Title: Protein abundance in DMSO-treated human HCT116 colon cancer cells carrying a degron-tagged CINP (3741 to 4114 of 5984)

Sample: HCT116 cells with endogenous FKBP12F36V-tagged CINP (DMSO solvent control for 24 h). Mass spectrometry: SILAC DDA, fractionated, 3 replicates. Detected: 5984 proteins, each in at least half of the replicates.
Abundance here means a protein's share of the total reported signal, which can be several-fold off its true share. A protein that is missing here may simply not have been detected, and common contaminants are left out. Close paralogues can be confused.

3741. UBL7 — 17 ppm
3742. MAPK8 — 17 ppm
3743. MTARC1 — 17 ppm
3744. TNPO2 — 17 ppm
3745. PPP6C — 17 ppm
3746. SETD1A — 17 ppm
3747. YJU2 — 17 ppm
3748. ERGIC2 — 17 ppm
3749. RPS6KA4 — 17 ppm
3750. ZBTB7A — 17 ppm
3751. SLC44A1 — 17 ppm
3752. COMMD10 — 17 ppm
3753. SZRD1 — 17 ppm
3754. ARMCX3 — 17 ppm
3755. LRSAM1 — 17 ppm
3756. RALBP1 — 17 ppm
3757. PAPSS2 — 17 ppm
3758. SMIM20 — 17 ppm
3759. ASCC1 — 17 ppm, found in 2 of 3
3760. TARS2 — 17 ppm
3761. STX4 — 17 ppm
3762. STX5 — 17 ppm
3763. VPS52 — 17 ppm
3764. ITGB5 — 17 ppm
3765. HSDL1 — 17 ppm
3766. HOOK3 — 17 ppm
3767. CDKN2AIP — 17 ppm
3768. DSCC1 — 17 ppm
3769. ETFDH — 17 ppm
3770. GNAI3 — 17 ppm
3771. MPC2 — 17 ppm
3772. CHMP3 — 17 ppm
3773. DCTD — 17 ppm
3774. USP48 — 17 ppm
3775. MAP4K3 — 17 ppm, found in 2 of 3
3776. DBR1 — 17 ppm
3777. MBD2 — 17 ppm
3778. DHX32 — 17 ppm
3779. GTF3C5 — 17 ppm
3780. VPS13B — 17 ppm
3781. SPRYD3 — 17 ppm
3782. GRK2 — 17 ppm
3783. MRPL3 — 17 ppm
3784. TMEM41B — 17 ppm, found in 2 of 3
3785. MARCHF5 — 17 ppm
3786. BAG4 — 17 ppm
3787. NOM1 — 16 ppm
3788. SMARCAD1 — 16 ppm
3789. SPECC1 — 16 ppm
3790. SRC — 16 ppm, found in 2 of 3
3791. SPTY2D1 — 16 ppm
3792. DPH1 — 16 ppm
3793. TNFAIP2 — 16 ppm
3794. COG1 — 16 ppm
3795. SP100 — 16 ppm
3796. FBXL18 — 16 ppm
3797. F3 — 16 ppm
3798. CPPED1 — 16 ppm
3799. ARRB2 — 16 ppm
3800. HAUS6 — 16 ppm
3801. PURB — 16 ppm
3802. BMP2K — 16 ppm
3803. POLG — 16 ppm, found in 2 of 3
3804. SRFBP1 — 16 ppm
3805. EGLN1 — 16 ppm
3806. HIF1AN — 16 ppm
3807. CDC20 — 16 ppm
3808. TTC27 — 16 ppm
3809. POLR2D — 16 ppm
3810. SOS1 — 16 ppm, found in 2 of 3
3811. CACUL1 — 16 ppm
3812. RIOK3 — 16 ppm
3813. EXOC8 — 16 ppm
3814. WDR83 — 16 ppm, found in 2 of 3
3815. NUDT16L1 — 16 ppm
3816. HAX1 — 16 ppm
3817. EXOG — 16 ppm
3818. C1orf174 — 16 ppm
3819. EIF2AK4 — 16 ppm
3820. PATJ — 16 ppm
3821. HELZ — 16 ppm, found in 2 of 3
3822. GCC2 — 16 ppm
3823. KTI12 — 16 ppm
3824. PROSER2 — 16 ppm
3825. USP8 — 16 ppm
3826. MRFAP1 — 16 ppm
3827. CYP2S1 — 16 ppm
3828. FAM83D — 16 ppm
3829. ABI2 — 16 ppm
3830. FER — 16 ppm
3831. H1-4/H1-3 — 16 ppm
3832. CHCHD1 — 16 ppm
3833. POLE4 — 16 ppm
3834. STX6 — 16 ppm
3835. INTS9 — 16 ppm
3836. LIN9 — 16 ppm, found in 2 of 3
3837. ASCC2 — 16 ppm
3838. RPIA — 16 ppm
3839. NOL8 — 16 ppm
3840. NUP42 — 16 ppm
3841. GLIPR2 — 16 ppm
3842. GINS2 — 16 ppm
3843. MED6 — 16 ppm
3844. STXBP3 — 16 ppm
3845. MICA — 16 ppm
3846. NUDCD3 — 16 ppm
3847. GNE — 16 ppm
3848. ARHGAP8 — 16 ppm, found in 2 of 3
3849. KIF22 — 16 ppm, found in 2 of 3
3850. SLC38A10 — 16 ppm
3851. ADGRG1 — 16 ppm
3852. MINPP1 — 16 ppm
3853. ATP6V1D — 16 ppm
3854. NVL — 16 ppm
3855. MAGEA3 — 16 ppm, found in 2 of 3
3856. DPH5 — 16 ppm, found in 2 of 3
3857. HINT3 — 16 ppm
3858. VPS45 — 16 ppm
3859. YTHDF1 — 16 ppm
3860. RALB — 16 ppm
3861. ECSIT — 16 ppm
3862. RABGAP1 — 16 ppm
3863. ECE1 — 16 ppm
3864. GPALPP1 — 16 ppm, found in 2 of 3
3865. CIAO3 — 15 ppm
3866. MST1R — 15 ppm
3867. TRIO — 15 ppm
3868. ZNF598 — 15 ppm
3869. TNFRSF10A — 15 ppm
3870. OXLD1 — 15 ppm
3871. CFDP1 — 15 ppm
3872. PIK3R2 — 15 ppm
3873. EXOC2 — 15 ppm
3874. COMMD2 — 15 ppm
3875. PLK1 — 15 ppm
3876. CRYBG1 — 15 ppm
3877. CARD19 — 15 ppm
3878. MAN2A1 — 15 ppm
3879. YIPF5 — 15 ppm
3880. VMA12 — 15 ppm, found in 2 of 3
3881. BRD9 — 15 ppm, found in 2 of 3
3882. PET100 — 15 ppm, found in 2 of 3
3883. KIF21A — 15 ppm
3884. ZFPL1 — 15 ppm
3885. EIF2D — 15 ppm, found in 2 of 3
3886. C1orf122 — 15 ppm
3887. PHAX — 15 ppm
3888. IMPACT — 15 ppm
3889. RABGGTB — 15 ppm
3890. EI24 — 15 ppm
3891. CERT1 — 15 ppm
3892. PIK3C3 — 15 ppm
3893. AKT1S1 — 15 ppm
3894. TPD52L1 — 15 ppm
3895. HDHD2 — 15 ppm
3896. CLYBL — 15 ppm, found in 2 of 3
3897. CFAP20 — 15 ppm
3898. VPS33A — 15 ppm
3899. MTX3 — 15 ppm
3900. VPS11 — 15 ppm
3901. RUNX2 — 15 ppm
3902. GSTZ1 — 15 ppm
3903. ACAP2 — 15 ppm
3904. NAGK — 15 ppm
3905. MED23 — 15 ppm
3906. MALSU1 — 15 ppm
3907. BUD13 — 15 ppm
3908. AKAP17A — 15 ppm
3909. PSMB9 — 15 ppm
3910. BCAR1 — 15 ppm
3911. NUMA1 — 15 ppm
3912. CPVL — 15 ppm
3913. HSP90AA4P — 15 ppm
3914. WDR48 — 15 ppm, found in 2 of 3
3915. ACSL1 — 15 ppm
3916. MKRN2 — 15 ppm
3917. UBE2G1 — 15 ppm
3918. SAR1B — 15 ppm
3919. ITPR1 — 15 ppm
3920. CYP4F11 — 15 ppm
3921. MCM3AP — 15 ppm
3922. MMAB — 15 ppm
3923. RBM45 — 15 ppm
3924. CLN5 — 15 ppm
3925. PHC3 — 15 ppm
3926. PPCDC — 15 ppm, found in 2 of 3
3927. BCKDK — 15 ppm
3928. MEA1 — 15 ppm
3929. TYW5 — 15 ppm, found in 2 of 3
3930. CEP192 — 15 ppm
3931. KIF1C — 15 ppm
3932. SPTBN2 — 15 ppm, found in 2 of 3
3933. RBM4B — 15 ppm
3934. ABHD6 — 15 ppm
3935. LGALS7 — 15 ppm
3936. CHRAC1 — 15 ppm
3937. CCNH — 15 ppm
3938. GUF1 — 14 ppm
3939. HRAS — 14 ppm
3940. TMEM65 — 14 ppm
3941. SNAPIN — 14 ppm
3942. UGT8 — 14 ppm, found in 2 of 3
3943. DLGAP5 — 14 ppm
3944. PI4KA — 14 ppm
3945. TIMM17A — 14 ppm, found in 2 of 3
3946. HACD2 — 14 ppm
3947. COMMD4 — 14 ppm
3948. RWDD4 — 14 ppm, found in 2 of 3
3949. LAMTOR3 — 14 ppm
3950. PPM1B — 14 ppm
3951. AGPAT2 — 14 ppm
3952. UBIAD1 — 14 ppm, found in 2 of 3
3953. NCAM1 — 14 ppm
3954. CEP43 — 14 ppm, found in 2 of 3
3955. CASP6 — 14 ppm
3956. SHOC2 — 14 ppm
3957. CDC37L1 — 14 ppm
3958. MRPS11 — 14 ppm, found in 2 of 3
3959. CD47 — 14 ppm
3960. ANKZF1 — 14 ppm
3961. HDAC4 — 14 ppm
3962. GSE1 — 14 ppm
3963. NECAP2 — 14 ppm
3964. UBR2 — 14 ppm
3965. SEPHS2 — 14 ppm
3966. MID1 — 14 ppm
3967. NEDD1 — 14 ppm
3968. RBM7 — 14 ppm
3969. GUSB — 14 ppm
3970. EXOC3 — 14 ppm
3971. MED20 — 14 ppm
3972. BCAM — 14 ppm
3973. PLEKHF1 — 14 ppm
3974. BABAM2 — 14 ppm
3975. KRT20 — 14 ppm
3976. JMJD1C — 14 ppm
3977. IQGAP3 — 14 ppm, found in 2 of 3
3978. ACSF2 — 14 ppm
3979. XPO4 — 14 ppm
3980. ARK2N — 14 ppm
3981. UBR1 — 14 ppm
3982. PFKFB3 — 14 ppm, found in 2 of 3
3983. NCK1 — 14 ppm
3984. PLXNA1 — 14 ppm
3985. RNASEH2A — 14 ppm
3986. RNASEH2C — 14 ppm
3987. TOR4A — 14 ppm
3988. ZNF385A — 14 ppm
3989. CHMP6 — 14 ppm, found in 2 of 3
3990. L1CAM — 14 ppm
3991. CCDC186 — 14 ppm
3992. EXOC5 — 14 ppm
3993. TOM1L1 — 14 ppm, found in 2 of 3
3994. ALAS1 — 14 ppm
3995. DUSP11 — 14 ppm
3996. CHAF1A — 14 ppm
3997. COMMD8 — 14 ppm
3998. STRIP1 — 14 ppm
3999. UBE2E1 — 14 ppm
4000. VPS37A — 14 ppm
4001. DGCR8 — 14 ppm
4002. CHD7 — 14 ppm, found in 2 of 3
4003. HDAC6 — 14 ppm
4004. FANCD2 — 14 ppm
4005. TASOR2 — 14 ppm
4006. INTS12 — 14 ppm
4007. MORF4L2 — 14 ppm
4008. ANKMY2 — 14 ppm
4009. TCIRG1 — 14 ppm
4010. SLC35A4 — 13 ppm
4011. TRAM1 — 13 ppm
4012. KIF3A — 13 ppm
4013. GTPBP6 — 13 ppm
4014. EED — 13 ppm
4015. DHX57 — 13 ppm
4016. TBC1D24 — 13 ppm
4017. USP30 — 13 ppm, found in 2 of 3
4018. COQ8B — 13 ppm
4019. KIF13B — 13 ppm
4020. SDE2 — 13 ppm
4021. ISG20L2 — 13 ppm
4022. EXOC4 — 13 ppm
4023. ITPRIP — 13 ppm
4024. GINS4 — 13 ppm
4025. KHDRBS3 — 13 ppm, found in 2 of 3
4026. SDCBP — 13 ppm
4027. SLC20A1 — 13 ppm
4028. PLD2 — 13 ppm
4029. COMMD9 — 13 ppm
4030. DHTKD1 — 13 ppm
4031. LY6D — 13 ppm
4032. NT5C3B — 13 ppm
4033. PRKD2 — 13 ppm
4034. CHAF1B — 13 ppm
4035. NHSL3 — 13 ppm
4036. CLK3 — 13 ppm
4037. SLC25A12 — 13 ppm
4038. NAXD — 13 ppm
4039. MICU2 — 13 ppm
4040. SUPT4H1 — 13 ppm
4041. CUSTOS — 13 ppm, found in 2 of 3
4042. TRIM23 — 13 ppm
4043. DRG2 — 13 ppm
4044. ARAP1 — 13 ppm
4045. WFS1 — 13 ppm
4046. NAA35 — 13 ppm
4047. UFSP2 — 13 ppm
4048. CCDC90B — 13 ppm, found in 2 of 3
4049. SDF2 — 13 ppm
4050. PMF1 — 13 ppm
4051. SIK3 — 13 ppm, found in 2 of 3
4052. METTL15 — 13 ppm
4053. KIFC1 — 13 ppm, found in 2 of 3
4054. DAXX — 13 ppm
4055. ACP2 — 13 ppm
4056. ZNF148 — 13 ppm
4057. CAMSAP1 — 13 ppm
4058. SLC25A15 — 13 ppm
4059. FAM83B — 13 ppm
4060. FBXO3 — 13 ppm
4061. STOM — 13 ppm
4062. CHEK2 — 13 ppm
4063. RABGEF1 — 13 ppm
4064. RAP2C — 13 ppm
4065. GGCX — 13 ppm, found in 2 of 3
4066. PSTPIP2 — 13 ppm
4067. STEEP1 — 13 ppm
4068. NXT1 — 13 ppm, found in 2 of 3
4069. RBM47 — 13 ppm
4070. CERS6 — 13 ppm
4071. ARF6 — 13 ppm
4072. NGRN — 13 ppm
4073. FNBP4 — 13 ppm
4074. BOLA1 — 13 ppm
4075. MAOA — 13 ppm
4076. ARHGEF12 — 13 ppm, found in 2 of 3
4077. LANCL2 — 13 ppm
4078. CYP4F2/CYP4F3 — 13 ppm, found in 2 of 3
4079. SMG1 — 13 ppm
4080. MRTFB — 13 ppm
4081. HPS6 — 13 ppm
4082. GRHL2 — 13 ppm
4083. CST3 — 13 ppm
4084. QPCTL — 13 ppm
4085. TBCEL — 13 ppm
4086. BLOC1S1 — 13 ppm
4087. OTULIN — 13 ppm, found in 2 of 3
4088. CAPN7 — 13 ppm
4089. CTPS2 — 13 ppm
4090. AMFR — 13 ppm
4091. HSPE1-MOB4 — 13 ppm
4092. CBR4 — 13 ppm
4093. ZDHHC5 — 13 ppm
4094. NDUFAF7 — 13 ppm
4095. WASL — 13 ppm
4096. FAM210A — 13 ppm
4097. SULT2B1 — 13 ppm
4098. ARMC1 — 13 ppm, found in 2 of 3
4099. RBMXL1 — 13 ppm
4100. MRPL21 — 13 ppm
4101. PPTC7 — 13 ppm
4102. GPT2 — 13 ppm, found in 2 of 3
4103. WASHC4 — 13 ppm
4104. LAMC1 — 13 ppm, found in 2 of 3
4105. MEAF6 — 13 ppm
4106. MYO15B — 13 ppm, found in 2 of 3
4107. SAMD1 — 13 ppm
4108. LRATD2 — 12 ppm
4109. CAV2 — 12 ppm
4110. SEPTIN3 — 12 ppm
4111. SHC1 — 12 ppm
4112. NDUFB11 — 12 ppm, found in 2 of 3
4113. ZNF574 — 12 ppm
4114. NECTIN3 — 12 ppm